Proteins of skeletal muscle fibres from brown bears in the active summer period (rows 1–568 of 2272)

Hind-leg skeletal muscle biopsies were taken from free-living European brown bears in summer, when they are active and feeding. Individual fibres were freed from connective tissue with collagenase and dissection before whole-fibre proteins were measured. Bear proteins were identified using the American black bear reference proteome, a closely related species.

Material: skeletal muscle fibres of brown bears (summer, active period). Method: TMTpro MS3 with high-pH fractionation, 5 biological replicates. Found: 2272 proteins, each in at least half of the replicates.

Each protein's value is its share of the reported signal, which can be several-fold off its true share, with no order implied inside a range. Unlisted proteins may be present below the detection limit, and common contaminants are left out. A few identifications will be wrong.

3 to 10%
* Myosin-2 (LOC123792081)
* Nebulin (NEB)

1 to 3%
* Myosin_tail_1 domain-containing protein (A0A452QYH3)
* Actin alpha 1, skeletal muscle (ACTA1)
* Actinin alpha 2 (ACTN2)
* Isoform of A0A452S9J2, Filamin C (FLNC)
* Isoform of A0A452SKL5, Myosin heavy chain 1 (MYH1)
* Isoform of A0A452QXM0, Myosin light chain 1 (MYL1)
* Myosin light chain, phosphorylatable, fast skeletal muscle (MYL11)
* Isoform of A0A452S859, Tropomyosin 1 (TPM1)
* Isoform of A0A452SKE4, Tropomyosin 2 (TPM2)

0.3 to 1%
* Acetyl-CoA acyltransferase 2 (ACAA2)
* Acyl-CoA dehydrogenase very long chain (ACADVL)
* Aconitate hydratase, mitochondrial (ACO2)
* Isoform of A0A452RID5, Actinin alpha 3 (gene/pseudogene) (ACTN3)
* Glycogen debranching enzyme (AGL)
* AHNAK nucleoprotein (AHNAK)
* Fructose-bisphosphate aldolase (ALDOA)
* Calcium-transporting ATPase (ATP2A1)
* Calcium-transporting ATPase (ATP2A2)
* ATP synthase subunit alpha (ATP5F1A)
* ATP synthase subunit beta (ATP5F1B)
* Creatine kinase (CKM)
* Creatine kinase (CKMT2)
* Collagen type VI alpha 3 chain (COL6A3)
* Desmin (DES)
* Phosphopyruvate hydratase (ENO3)
* Glyceraldehyde-3-phosphate dehydrogenase (GAPDH)
* Aspartate aminotransferase (GOT2)
* Enoyl-CoA hydratase (HADHA)
* Stress-70 protein, mitochondrial (HSPA9)
* Isocitrate dehydrogenase (IDH2)
* GLOBIN domain-containing protein (LOC123803746)
* Malate dehydrogenase (MDH2)
* Myosin binding protein C1 (MYBPC1)
* Myosin binding protein C2 (MYBPC2)
* Myosin heavy chain 9 (MYH9)
* Isoform of A0A452SF81, Myosin light chain 2 (MYL2)
* Myosin light chain 3 (MYL3)
* Isoform of A0A452S5H8, Myomesin 1 (MYOM1)
* Isoform of A0A452SKW9, Myomesin 2 (MYOM2)
* Proton-translocating NAD(P)(+) transhydrogenase (NNT)
* Isoform of A0A452R498, ATP-dependent 6-phosphofructokinase (PFKM)
* Alpha-1,4 glucan phosphorylase (PYGM)
* Ryanodine receptor 1 (RYR1)
* ADP/ATP translocase (SLC25A4)
* Troponin C2, fast skeletal type (TNNC2)
* Troponin T, fast skeletal muscle (TNNT3)

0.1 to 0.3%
* IF rod domain-containing protein (A0A452QD07)
* Peptidase_M16_C domain-containing protein (A0A452QMG5)
* Isoform of A0A452QX52, Spectrin beta chain (A0A452QW21)
* NADH-ubiquinone oxidoreductase 75 kDa subunit, mitochondrial (A0A452R1G1)
* Ig-like domain-containing protein (A0A452R4I9)
* TITIN protein (A0A452RTA6)
* Ig-like domain-containing protein (A0A452RTE2)
* Titin (A0A452RTE6)
* Myomesin-3 (A0A452S883)
* Tropomyosin alpha-3 chain (A0A452SH89)
* Heat shock 70 kDa protein 1 (A0A452SHL7)
* Myosin-4 (A0A452SLH0)
* NADH-ubiquinone oxidoreductase 75 kDa subunit, mitochondrial (A0A452SQ20)
* Carboxylic ester hydrolase (A0A452SRT1)
* Long-chain specific acyl-CoA dehydrogenase, mitochondrial (ACADL)
* Medium-chain specific acyl-CoA dehydrogenase, mitochondrial (ACADM)
* Acyl-CoA dehydrogenase short chain (ACADS)
* Acetyl-CoA acetyltransferase 1 (ACAT1)
* Isoform of A0A452RWP2, Arachidonate--CoA ligase (ACSL1)
* Actin gamma 1 (ACTG1)
* Apoptosis inducing factor mitochondria associated 1 (AIFM1)
* Adenylate kinase isoenzyme 1 (AK1)
* Isoform of A0A452QRW5, Albumin (ALB)
* Isoform of A0A452RY36, 10-formyltetrahydrofolate dehydrogenase (ALDH1L1)
* Alpha-methylacyl-CoA racemase (AMACR)
* Isoform of A0A452SDQ0, Annexin (ANXA6)
* Apolipoprotein A1 (APOA1)
* Isoform of A0A452RC36, Sodium/potassium-transporting ATPase subunit alpha (ATP1A2)
* ATP synthase subunit gamma (ATP5F1C)
* ATP synthase subunit b (ATP5PB)
* ATP synthase subunit d, mitochondrial (ATP5PD)
* ATP synthase-coupling factor 6, mitochondrial (ATP5PF)
* ATP synthase subunit O, mitochondrial (ATP5PO)
* Isoform of A0A452R0T0, Bridging integrator 1 (BIN1)
* Calumenin (CALU)
* F-actin-capping protein subunit alpha (CAPZA2)
* Calsequestrin (CASQ1)
* Caveolae associated protein 1 (CAVIN1)
* CAP-Gly domain containing linker protein 1 (CLIP1)
* Collagen type VI alpha 2 chain (COL6A2)
* Ubiquinone biosynthesis protein (COQ9)
* Carnitine O-acetyltransferase (CRAT)
* Citrate synthase (CS)
* Cytochrome c, somatic (CYCS)
* 2,4-dienoyl-CoA reductase 1 (DECR1)
* Acetyltransferase component of pyruvate dehydrogenase complex (DLAT)
* Dihydrolipoyl dehydrogenase (DLD)
* Dynein cytoplasmic 1 heavy chain 1 (DYNC1H1)
* Isoform of A0A452S9Q7, Dysferlin (DYSF)
* Enoyl-CoA hydratase, short chain 1 (ECHS1)
* Elongation factor 1-alpha (EEF1A2)
* Electron transfer flavoprotein subunit alpha (ETFA)
* Electron transfer flavoprotein subunit beta (ETFB)
* Electron transfer flavoprotein-ubiquinone oxidoreductase (ETFDH)
* Isoform of A0A452QTI3, Fibrillin 1 (FBN1)
* Fumarate hydratase, mitochondrial (FH)
* Four and a half LIM domains 1 (FHL1)
* Filamin A (FLNA)
* ES1 protein homolog, mitochondrial (GATD3)
* Glucose-6-phosphate isomerase (GPI)
* H1.4 linker histone, cluster member (H1-4)
* Hydroxyacyl-CoA dehydrogenase (HADH)
* Hydroxyacyl-CoA dehydrogenase trifunctional multienzyme complex subunit beta (HADHB)
* Hydroxysteroid dehydrogenase like 2 (HSDL2)
* Heat shock protein 90 alpha family class A member 1 (HSP90AA1)
* 78 kDa glucose-regulated protein (HSPA5)
* Heat shock protein family A (Hsp70) member 8 (HSPA8)
* 10 kDa heat shock protein, mitochondrial (HSPE1)
* Isoform of A0A452RV04, Isocitrate dehydrogenase (IDH3A)
* Isocitrate dehydrogenase (IDH3B)
* MICOS complex subunit MIC60 (IMMT)
* Kelch like family member 41 (KLHL41)
* Laminin subunit beta 2 (LAMB2)
* Laminin subunit gamma 1 (LAMC1)
* Isoform of A0A452STH4, LIM domain binding 3 (LDB3)
* L-lactate dehydrogenase (LDHA)
* Galectin (LGALS1)
* Lamin A/C (LMNA)
* Lamin B1 (LMNB1)
* Cytochrome c oxidase subunit 5B, mitochondrial (LOC123776038)
* GLOBIN domain-containing protein (LOC123783672)
* Voltage-dependent anion-selective channel protein 2 (LOC123788811)
* Leucine rich pentatricopeptide repeat containing (LRPPRC)
* Myoglobin (MB)
* Myosin light chain 6B (MYL6B)
* Myotilin (MYOT)
* Myozenin 1 (MYOZ1)
* NADH dehydrogenase [ubiquinone] 1 alpha subcomplex subunit 10, mitochondrial (NDUFA10)
* Acyl carrier protein (NDUFAB1)
* NADH dehydrogenase [ubiquinone] 1 beta subcomplex subunit 8, mitochondrial (NDUFB8)
* NADH dehydrogenase [ubiquinone] iron-sulfur protein 2, mitochondrial (NDUFS2)
* NADH dehydrogenase [ubiquinone] iron-sulfur protein 3, mitochondrial (NDUFS3)
* NADH dehydrogenase [ubiquinone] iron-sulfur protein 4, mitochondrial (NDUFS4)
* NADH dehydrogenase [ubiquinone] flavoprotein 1, mitochondrial (NDUFV1)
* NADH dehydrogenase [ubiquinone] flavoprotein 2, mitochondrial (NDUFV2)
* Nidogen 1 (NID1)
* Nipsnap homolog 2 (NIPSNAP2)
* Oxoglutarate dehydrogenase (succinyl-transferring) (OGDH)
* Isoform of A0A452ST74, Dynamin-like 120 kDa protein, mitochondrial (OPA1)
* Protein disulfide-isomerase (P4HB)
* Pyruvate dehydrogenase E1 component subunit alpha (PDHA1)
* Pyruvate dehydrogenase E1 component subunit beta (PDHB)
* Dihydrolipoamide acetyltransferase component of pyruvate dehydrogenase complex (PDHX)
* Phosphoglycerate kinase (PGK1)
* Phosphoglucomutase 1 (PGM1)
* Pyruvate kinase (PKM)
* Perilipin 4 (PLIN4)
* Peroxiredoxin-1 (PRDX1)
* Succinate dehydrogenase [ubiquinone] flavoprotein subunit, mitochondrial (SDHA)
* Succinate dehydrogenase [ubiquinone] iron-sulfur subunit, mitochondrial (SDHB)
* Solute carrier family 25 member 12 (SLC25A12)
* Phosphate carrier protein, mitochondrial (SLC25A3)
* Superoxide dismutase (SOD2)
* Spectrin alpha, erythrocytic 1 (SPTA1)
* Isoform of A0A452RXS4, Spectrin alpha, non-erythrocytic 1 (SPTAN1)
* Sarcalumenin (SRL)
* Succinate--CoA ligase (SUCLA2)
* Succinate--CoA ligase (SUCLG1)
* Serotransferrin (TF)
* Talin 1 (TLN1)
* Troponin C1, slow skeletal and cardiac type (TNNC1)
* Troponin I2, fast skeletal type (TNNI2)
* Troponin T1, slow skeletal type (TNNT1)
* Triosephosphate isomerase (TPI1)
* Isoform of A0A452SH86, Tropomyosin 3 (TPM3)
* Tripartite motif-containing protein 72 (TRIM72)
* Tubulin beta chain (TUBB4B)
* Elongation factor Tu (TUFM)
* Taxilin beta (TXLNB)
* UTP--glucose-1-phosphate uridylyltransferase (UGP2)
* Cytochrome b-c1 complex subunit 7 (UQCRB)
* Ubiquinol-cytochrome c reductase core protein 1 (UQCRC1)
* Vinculin (VCL)
* Transitional endoplasmic reticulum ATPase (VCP)
* Voltage-dependent anion-selective channel protein 1 (VDAC1)

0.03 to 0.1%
* NDUFA4 mitochondrial complex associated (A0A452Q9X7)
* Aldedh domain-containing protein (A0A452QBD8)
* FAD-binding FR-type domain-containing protein (A0A452QE34)
* Ldh_1_C domain-containing protein (A0A452QGD0)
* Glutathione transferase (A0A452QGM9)
* AAA domain-containing protein (A0A452QHP7)
* Immunoglobulin like and fibronectin type III domain containing 1 (A0A452QJX8)
* Glutathione S-transferase (A0A452QM52)
* Heparan sulfate proteoglycan 2 (A0A452QNB6)
* VWFA domain-containing protein (A0A452QPW7)
* Protein kinase domain-containing protein (A0A452QQ99)
* Isoform of A0A452QQI3, Ras-related protein Rab-11A (A0A452QQD2)
* Acyl-coenzyme A thioesterase 1 (A0A452QR73)
* 60S ribosomal protein L31 (A0A452QR96)
* 40S ribosomal protein S19 (A0A452QSC4)
* Heat shock protein 60 (A0A452QXJ1)
* Isoform of A0A452QY78, Mitochondrial proton/calcium exchanger protein (A0A452QXY5)
* Myosin-6-like (A0A452QYA7)
* NADH dehydrogenase [ubiquinone] 1 beta subcomplex subunit 5, mitochondrial (A0A452QZ53)
* HATPase_c domain-containing protein (A0A452R052)
* Clathrin heavy chain (A0A452R188)
* Laminin subunit gamma-2 (A0A452R400)
* NADH dehydrogenase [ubiquinone] iron-sulfur protein 5 (A0A452R6W0)
* UCR_hinge domain-containing protein (A0A452R8H6)
* Glutamate dehydrogenase (A0A452RAA8)
* Ribosomal_L23eN domain-containing protein (A0A452RAS9)
* Non-specific serine/threonine protein kinase (A0A452REG3)
* Laminin subunit alpha-2 (A0A452RF08)
* Fibrinogen alpha chain (A0A452RFM8)
* Mitochondrial ribosomal protein L27 (A0A452RFP7)
* Neprilysin (A0A452RGU3)
* Peptidase_M16 domain-containing protein (A0A452RMJ4)
* ZnF_CDGSH domain-containing protein (A0A452RS07)
* 40S ribosomal protein S12 (A0A452RT68)
* Dual specificity protein phosphatase (A0A452RUC6)
* Cytochrome c oxidase subunit 7C, mitochondrial (A0A452RWY2)
* Triadin (A0A452RZX7)
* LAM_G_DOMAIN domain-containing protein (A0A452S460)
* IF rod domain-containing protein (A0A452S7G7)
* GNAS complex locus (A0A452S804)
* HpcH_HpaI domain-containing protein (A0A452S914)
* Peroxiredoxin-6 (A0A452SA76)
* IF rod domain-containing protein (A0A452SCB3)
* Cytochrome c oxidase subunit 5A, mitochondrial (A0A452SR93)
* Myosin_tail_1 domain-containing protein (A0A452STC5)
* LRRF2 protein (A0A452SU17)
* Phosphorylase b kinase regulatory subunit (A0A452SVR1)
* Isoform of A0A452R4E0, Alpha-2-macroglobulin (A2M)
* Isoform of A0A452RPH8, Actin binding LIM protein 1 (ABLIM1)
* Acyl-CoA thioesterase 13 (ACOT13)
* Acyl-coenzyme A oxidase (ACOX3)
* Isoform of A0A452S5Z7, Actinin alpha 4 (ACTN4)
* Adiponectin, C1Q and collagen domain containing (ADIPOQ)
* Isoform of A0A452QS69, Adenylosuccinate lyase (ADSL)
* Adenylosuccinate synthetase isozyme 1 (ADSSL1)
* AFG3 like matrix AAA peptidase subunit 2 (AFG3L2)
* Acylglycerol kinase, mitochondrial (AGK)
* Adenylate kinase 2, mitochondrial (AK2)
* Multifunctional fusion protein (ALDH4A1)
* Aldehyde dehydrogenase 6 family member A1 (ALDH6A1)
* Fructose-bisphosphate aldolase (ALDOC)
* AMP deaminase (AMPD1)
* Ankyrin 1 (ANK1)
* Ankyrin repeat domain 2 (ANKRD2)
* Annexin (ANXA11)
* Annexin (ANXA2)
* Annexin (ANXA5)
* Annexin (ANXA7)
* Amine oxidase (AOC3)
* Apolipoprotein B (APOB)
* Apolipoprotein B mRNA editing enzyme catalytic subunit 2 (APOBEC2)
* MICOS complex subunit (APOOL)
* Bifunctional purine biosynthesis protein ATIC (ATIC)
* Sodium/potassium-transporting ATPase subunit beta (ATP1B1)
* ATP synthase F1 subunit delta (ATP5F1D)
* ATP synthase subunit (ATP5MG)
* BAG cochaperone 2 (BAG2)
* B-cell receptor-associated protein (BCAP31)
* Biglycan (BGN)
* Biliverdin reductase B (BLVRB)
* Basigin (BSG)
* Basic leucine zipper and W2 domains 2 (BZW2)
* Isoform of A0A452SFT3, Complement C3 (C3)
* Carbonic anhydrase (CA2)
* Carbonic anhydrase (CA3)
* Carbonic anhydrase (CA4)
* Isoform of A0A452R9R0, Voltage-dependent L-type calcium channel subunit beta-1 (CACNB1)
* Calmodulin 2 (CALM2)
* Cullin associated and neddylation dissociated 2 (putative) (CAND2)
* Calnexin (CANX)
* F-actin-capping protein subunit alpha (CAPZA1)
* Isoform of A0A452SVN8, F-actin-capping protein subunit beta (CAPZB)
* Catalase (CAT)
* Caveolin (CAV1)
* Caveolae associated protein 2 (CAVIN2)
* Caveolae associated protein 3 (CAVIN3)
* Muscle-restricted coiled-coil protein (CAVIN4)
* T-complex protein 1 subunit beta (CCT2)
* T-complex protein 1 subunit gamma (CCT3)
* T-complex protein 1 subunit epsilon (CCT5)
* Chaperonin containing TCP1 subunit 6A (CCT6A)
* T-complex protein 1 subunit eta (CCT7)
* T-complex protein 1 subunit theta (CCT8)
* MAC-inhibitory protein (CD59)
* Cell division control protein 42 homolog (CDC42)
* Cadherin 13 (CDH13)
* Cofilin 2 (CFL2)
* Coiled-coil-helix-coiled-coil-helix domain containing 2 (CHCHD2)
* Choline dehydrogenase (CHDH)
* CDGSH iron sulfur domain 1 (CISD1)
* Carboxymethylenebutenolidase homolog (CMBL)
* Cardiomyopathy associated 5 (CMYA5)
* Isoform of A0A452S4C6, Collagen type I alpha 2 chain (COL1A2)
* Coenzyme Q10A (COQ10A)
* Ubiquinone biosynthesis O-methyltransferase, mitochondrial (COQ3)
* 2-methoxy-6-polyprenyl-1,4-benzoquinol methylase, mitochondrial (COQ5)
* Ubiquinone biosynthesis monooxygenase COQ6, mitochondrial (COQ6)
* Atypical kinase COQ8A, mitochondrial (COQ8A)
* Cytochrome c oxidase subunit 4 (COX4I1)
* Cytochrome c oxidase subunit (COX6A2)
* Cytochrome c oxidase subunit 7A1 (COX7A1)
* Carnitine O-palmitoyltransferase (CPT1B)
* Carnitine palmitoyltransferase 2 (CPT2)
* CRK like proto-oncogene, adaptor protein (CRKL)
* Alpha-crystallin B chain (CRYAB)
* Cysteine and glycine rich protein 3 (CSRP3)
* Cathepsin D (CTSD)
* NADH-cytochrome b5 reductase (CYB5R3)
* Cytochrome c1 (CYC1)
* Dystroglycan 1 (DAG1)
* Dihydrolipoamide acetyltransferase component of pyruvate dehydrogenase complex (DBT)
* Dynactin subunit 2 (DCTN2)
* DNA damage-binding protein 1 (DDB1)
* Dehydrogenase/reductase 7B (DHRS7B)
* Dihydrolipoamide S-succinyltransferase (DLST)
* ATP synthase subunit s, mitochondrial (DMAC2L)
* DnaJ heat shock protein family (Hsp40) member A2 (DNAJA2)
* DnaJ heat shock protein family (Hsp40) member B4 (DNAJB4)
* Dynamin-1-like protein (DNM1L)
* Enoyl-CoA hydratase 1 (ECH1)
* Enoyl-CoA delta isomerase 1 (ECI1)
* Early endosome antigen 1 (EEA1)
* Elongation factor 1-beta (EEF1B2)
* Eukaryotic translation elongation factor 1 delta (EEF1D)
* Elongation factor 1-gamma (EEF1G)
* Eukaryotic translation elongation factor 2 (EEF2)
* EH domain containing 2 (EHD2)
* Eukaryotic translation initiation factor 3 subunit J (EIF3J)
* RNA helicase (EIF4A2)
* Eukaryotic translation initiation factor 5A (EIF5A)
* Phosphopyruvate hydratase (ENO1)
* Glutamyl-prolyl-tRNA synthetase 1 (EPRS1)
* Fumarylacetoacetate hydrolase domain containing 1 (FAHD1)
* Protein FAM162A (FAM162A)
* Fructose-bisphosphatase (FBP2)
* Ferrochelatase (FECH)
* Fibrinogen beta chain (FGB)
* Fibrinogen gamma chain (FGG)
* Filamin B (FLNB)
* Flotillin (FLOT2)
* Ferritin (FTH1)
* Ferritin (FTL)
* Isoform of A0A452QCP1, FUN14 domain containing 2 (FUNDC2)
* FYVE and coiled-coil domain-containing protein 1 (FYCO1)
* Vitamin D-binding protein (GC)
* Rab GDP dissociation inhibitor (GDI2)
* Elongation factor G, mitochondrial (GFM1)
* Aspartate aminotransferase (GOT1)
* Glycerol-3-phosphate dehydrogenase (GPD1)
* Glycerol-3-phosphate dehydrogenase (GPD2)
* GrpE protein homolog (GRPEL1)
* Gelsolin (GSN)
* Glutathione S-transferase kappa (GSTK1)
* Glycogenin 1 (GYG1)
* Glycogen [starch] synthase (GYS1)
* Histone H2A (H2AX)
* Histone H2A (H2AZ1)
* Histone H2B (H2BC18)
* Histone H4 (H4C15)
* Hydroxyacylglutathione hydrolase (HAGH)
* Isoform of A0A452QWT2, Hedgehog acyltransferase like (HHATL)
* 3-hydroxyisobutyrate dehydrogenase (HIBADH)
* Heterogeneous nuclear ribonucleoproteins A2/B1 (HNRNPA2B1)
* Heterogeneous nuclear ribonucleoprotein D like (HNRNPDL)
* Heterogeneous nuclear ribonucleoprotein K (HNRNPK)
* Isoform of A0A452RMV7, Histidine rich calcium binding protein (HRC)
* Hydroxysteroid 17-beta dehydrogenase 10 (HSD17B10)
* Heat shock protein 90 alpha family class B member 1 (HSP90AB1)
* Heat shock protein family A (Hsp70) member 2 (HSPA2)
* Heat shock protein beta-1 (HSPB1)
* SHSP domain-containing protein (HSPB2)
* Heat shock protein family B (small) member 6 (HSPB6)
* Basement membrane proteoglycan (HSPG2)
* Isoleucine--tRNA ligase (IARS2)
* Isocitrate dehydrogenase (IDH3G)
* Importin 5 (IPO5)
* Importin 7 (IPO7)
* IQ motif containing GTPase activating protein 1 (IQGAP1)
* Isoform of A0A452RJB1, Integrin subunit alpha 7 (ITGA7)
* Integrin beta (ITGB1)
* Isovaleryl-CoA dehydrogenase, mitochondrial (IVD)
* Kinesin-like protein (KIF5B)
* Kelch like family member 40 (KLHL40)
* Karyopherin subunit beta 1 (KPNB1)
* Isoform of A0A452SJP5, Kinectin 1 (KTN1)
* L-2-hydroxyglutarate dehydrogenase (L2HGDH)
* Lactamase beta (LACTB)
* Isoform of A0A452RL93, Laminin subunit alpha 4 (LAMA4)
* Cytosol aminopeptidase (LAP3)
* LIM and cysteine rich domains 1 (LMCD1)
* Lamin B2 (LMNB2)
* Cytochrome c oxidase subunit (LOC123793890)
* Tubulin alpha chain (LOC123794782)
* Dehydrogenase/reductase SDR family member 4 (LOC123795764)
* Lon protease homolog, mitochondrial (LONP1)
* Lumican (LUM)
* Isoform of A0A452RJV6, Mono-ADP ribosylhydrolase 1 (MACROD1)
* Calcium uniporter protein (MCU)
* Malate dehydrogenase (MDH1)
* Mitochondrial trans-2-enoyl-CoA reductase (MECR)
* Malonyl-CoA decarboxylase (MLYCD)
* Methylmalonyl-CoA mutase, mitochondrial (MMUT)
* Mitochondrial pyruvate carrier (MPC2)
* Mitochondrial ribosomal protein S36 (MRPS36)
* Mitochondrial carrier 2 (MTCH2)
* C-1-tetrahydrofolate synthase, cytoplasmic (MTHFD1)
* Metaxin 2 (MTX2)
* Myosin binding protein H (MYBPH)
* Isoform of A0A452RKQ7, Myosin heavy chain 11 (MYH11)
* Myosin heavy chain 14 (MYH14)
* Isoform of A0A452SLR6, Myosin heavy chain 8 (MYH8)
* Myosin light chain 12B (MYL12B)
* Myosin light chain 6 (MYL6)
* Myosin light chain kinase 2, skeletal/cardiac muscle (MYLK2)
* Isoform of A0A452RHE8, Myosin XVIIIA (MYO18A)
* Myozenin 2 (MYOZ2)
* Myozenin 3 (MYOZ3)
* Myopalladin (MYPN)
* Nucleosome assembly protein 1 like 4 (NAP1L4)
* ATP-dependent (S)-NAD(P)H-hydrate dehydratase (NAXD)
* Nucleolin (NCL)
* Protein NDRG2 (NDRG2)
* NADH dehydrogenase [ubiquinone] 1 alpha subcomplex subunit 13 (NDUFA13)
* NADH dehydrogenase [ubiquinone] 1 alpha subcomplex subunit 2 (NDUFA2)
* NADH dehydrogenase [ubiquinone] 1 alpha subcomplex subunit 5 (NDUFA5)
* NADH dehydrogenase [ubiquinone] 1 alpha subcomplex subunit 7 (NDUFA7)
* NADH dehydrogenase [ubiquinone] 1 beta subcomplex subunit 10 (NDUFB10)
* NADH dehydrogenase [ubiquinone] 1 beta subcomplex subunit 11, mitochondrial (NDUFB11)
* NADH dehydrogenase [ubiquinone] 1 beta subcomplex subunit 3 (NDUFB3)
* NADH dehydrogenase [ubiquinone] 1 beta subcomplex subunit 6 (NDUFB6)
* NADH dehydrogenase [ubiquinone] 1 beta subcomplex subunit 7 (NDUFB7)
* NADH dehydrogenase [ubiquinone] 1 beta subcomplex subunit 9 (NDUFB9)
* NADH dehydrogenase [ubiquinone] iron-sulfur protein 7, mitochondrial (NDUFS7)
* NADH dehydrogenase [ubiquinone] iron-sulfur protein 8, mitochondrial (NDUFS8)
* NADH dehydrogenase [ubiquinone] flavoprotein 3, mitochondrial (NDUFV3)
* NFU1 iron-sulfur cluster scaffold homolog, mitochondrial (NFU1)
* CN hydrolase domain-containing protein (NIT2)
* Nucleolar protein 3 (NOL3)
* Aminopeptidase (NPEPPS)
* Nebulin related anchoring protein (NRAP)
* 5'-nucleotidase (NT5C3A)
* Nucleobindin-1 (NUCB1)
* Polyadenylate-binding protein (PABPC4)
* Protein kinase C and casein kinase substrate in neurons 3 (PACSIN3)
* Protein-arginine deiminase (PADI2)
* Protein deglycase (PARK7)
* PBX homeobox interacting protein 1 (PBXIP1)
* 4a-hydroxytetrahydrobiopterin dehydratase (PCBD2)
* Prenylcysteine oxidase 1 (PCYOX1)
* Protein disulfide-isomerase (PDIA3)
* Protein disulfide-isomerase A6 (PDIA6)
* PDZ and LIM domain 1 (PDLIM1)
* PDZ and LIM domain 3 (PDLIM3)
* Pyruvate dehyrogenase phosphatase catalytic subunit 1 (PDP1)
* Phosphatidylethanolamine-binding protein 1 (PEBP1)
* Phosphoglycerate mutase (PGAM2)
* Phosphoglucomutase 5 (PGM5)
* Prohibitin (PHB1)
* Prohibitin (PHB2)
* Phosphorylase b kinase regulatory subunit (PHKB)
* Phosphorylase kinase (PHKG1)
* Serine/threonine-protein phosphatase (PPP1CB)
* Protein phosphatase 1 regulatory subunit 27 (PPP1R27)
* Protein phosphatase 1 regulatory subunit 3A (PPP1R3A)
* Protein phosphatase 2 scaffold subunit Aalpha (PPP2R1A)
* Thioredoxin domain-containing protein (PRDX2)
* Peroxiredoxin 3 (PRDX3)
* Peroxiredoxin-5 (PRDX5)
* Proline and arginine rich end leucine rich repeat protein (PRELP)
* Protein kinase cAMP-dependent type I regulatory subunit alpha (PRKAR1A)
* Prosaposin (PSAP)
* Proteasome subunit alpha type (PSMA1)
* Proteasome subunit alpha type (PSMA6)
* Proteasome 20S subunit alpha 7 (PSMA7)
* 26S proteasome regulatory subunit 7 (PSMC2)
* Proteasome 26S subunit, ATPase 3 (PSMC3)
* Proteasome 26S subunit, ATPase 6 (PSMC6)
* 26S proteasome non-ATPase regulatory subunit 2 (PSMD2)
* 26S proteasome non-ATPase regulatory subunit 4 (PSMD4)
* Proteasome activator subunit 1 (PSME1)
* Prostaglandin E synthase 2 (PTGES2)
* Prostaglandin reductase 2 (PTGR2)
* Alpha-1,4 glucan phosphorylase (PYGB)
* RAB1B, member RAS oncogene family (RAB1B)
* RAB5B, member RAS oncogene family (RAB5B)
* Reticulocalbin 2 (RCN2)
* Radixin (RDX)
* Isoform of A0A452Q7E1, Receptor expression-enhancing protein (REEP5)
* Regulator of microtubule dynamics 1 (RMDN1)
* Ribosomal protein (RPL10A)
* Ribosomal protein L3 like (RPL3L)
* 60S ribosomal protein L4 (RPL4)
* 60S ribosomal protein L7a (RPL7A)
* 60S acidic ribosomal protein P0 (RPLP0)
* 60S acidic ribosomal protein P2 (RPLP2)
* Dolichyl-diphosphooligosaccharide--protein glycosyltransferase subunit 1 (RPN1)
* Isoform of A0A452R0V9, 40S ribosomal protein S17 (RPS17)
* Ubiquitin-40S ribosomal protein S27a (RPS27A)
* 40S ribosomal protein S3a (RPS3A)
* RNA-splicing ligase RtcB homolog (RTCB)
* Reticulon (RTN2)
* Reticulon (RTN4)
* RNA transcription, translation and transport factor protein (RTRAF)
* SAMM50 sorting and assembly machinery component (SAMM50)
* Sterol carrier protein 2 (SCP2)
* SERPINE1 mRNA binding protein 1 (SERBP1)
* Serpin family A member 1 (SERPINA1)
* Gamma-sarcoglycan (SGCG)
* Solute carrier family 25 member 11 (SLC25A11)
* Solute carrier family 25 member 20 (SLC25A20)
* Solute carrier family 27 member 1 (SLC27A1)
* Anion exchange protein (SLC4A1)
* Sarcolemma associated protein (SLMAP)
* Smoothelin like 1 (SMTNL1)
* SET and MYND domain containing 1 (SMYD1)
* Superoxide dismutase (SOD1)
* Striated muscle enriched protein kinase (SPEG)
* Isoform of A0A452S523, SPG7 matrix AAA peptidase subunit, paraplegin (SPG7)
* Spectrin beta, non-erythrocytic 1 (SPTBN1)
* ST13 Hsp70 interacting protein (ST13)
* Starch binding domain 1 (STBD1)
* Stress-induced-phosphoprotein 1 (STIP1)
* RING-type E3 ubiquitin transferase (STUB1)
* Supervillin (SVIL)
* Synaptopodin 2 (SYNPO2)
* Synaptophysin like 2 (SYPL2)
* Transgelin (TAGLN)
* T-complex protein 1 subunit alpha (TCP1)
* Transcription factor A, mitochondrial (TFAM)
* Mitochondrial import inner membrane translocase subunit (TIMM13)
* Mitochondrial import inner membrane translocase subunit Tim21 (TIMM21)
* Mitochondrial import inner membrane translocase subunit TIM44 (TIMM44)
* Mitochondrial import inner membrane translocase subunit (TIMM8A)
* Tropomodulin 1 (TMOD1)
* Tropomodulin 4 (TMOD4)
* Troponin I1, slow skeletal type (TNNI1)
* Translocase of outer mitochondrial membrane 70 (TOMM70)
* Isoform of A0A452S221, Tripeptidyl-peptidase 2 (TPP2)
* Tubulin polymerization-promoting protein family member 3 (TPPP3)
* Tumor protein, translationally-controlled 1 (TPT1)
* Elongation factor Ts, mitochondrial (TSFM)
* Sulfurtransferase (TST)
* Twinfilin actin binding protein 2 (TWF2)
* E1 ubiquitin-activating enzyme (UBA1)
* Protein unc-45 homolog B (UNC45B)
* Cytochrome b-c1 complex subunit Rieske, mitochondrial (UQCRFS1)
* Cytochrome b-c1 complex subunit 8 (UQCRQ)
* Isoform of A0A452Q8Z2, VAMP associated protein A (VAPA)
* Voltage-dependent anion-selective channel protein 3 (VDAC3)
* Vimentin (VIM)
* WD repeat domain 1 (WDR1)
* Xin actin binding repeat containing 1 (XIRP1)
* Xin actin binding repeat containing 2 (XIRP2)
* Y-box binding protein 1 (YBX1)
* Tyrosine 3-monooxygenase/tryptophan 5-monooxygenase activation protein gamma (YWHAG)

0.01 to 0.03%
* Eukaryotic translation initiation factor 3 subunit C (EIF3C)
* Alanine transaminase (GPT2)
* Heat shock protein family A (Hsp70) member 4 (HSPA4)
* Iron-sulfur cluster assembly enzyme (ISCU)
* NLR family member X1 (NLRX1)
* Mitochondrial-processing peptidase subunit beta (PMPCB)
* Proteasome 26S subunit, non-ATPase 11 (PSMD11)
* Ras homolog family member C (RHOC)
* Translocase of inner mitochondrial membrane 9 (TIMM9)
* TNF receptor associated protein 1 (TRAP1)

Contractile and sarcomeric proteins dominate, led by myosin heavy chains, nebulin and skeletal actin. Fast-fibre isoforms (MYL1, TNNT3, TNNC2, ACTN3) sit near the top alongside slow or cardiac-type light chains (MYL2, MYL3), consistent with a mixture of fibre types. Creatine kinase, glycogen phosphorylase and ATP synthase subunits reflect the fibre's energy supply systems.